## Probable ATP-dependent RNA helicase DDX52 (ddx-52) in Caenorhabditis elegans

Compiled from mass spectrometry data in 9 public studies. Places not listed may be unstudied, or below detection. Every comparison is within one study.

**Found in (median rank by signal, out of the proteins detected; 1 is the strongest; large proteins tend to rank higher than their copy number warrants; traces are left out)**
- gonad; no. 870 of 2500 (1 study)
- young adult; no. 1800 of 4900 (1 study)
- whole animal; no. 2400 of 5000 (3 studies, 1700 to 2500)
- whole organism; no. 3100 of 5100 (3 studies, 2000 to 3400)

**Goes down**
- insoluble protein aggregates from Caenorhabditis elegans | day 6 vs day 0, wild type | 2.6× (n=3)

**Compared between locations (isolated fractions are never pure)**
- Caenorhabditis elegans | gonad vs intestine, single-worm tissue | quantified only in gonad, 1 worm (n=6)
- Caenorhabditis elegans | gonad vs intestine, tissue pooled from five worms | 19× higher (n=4)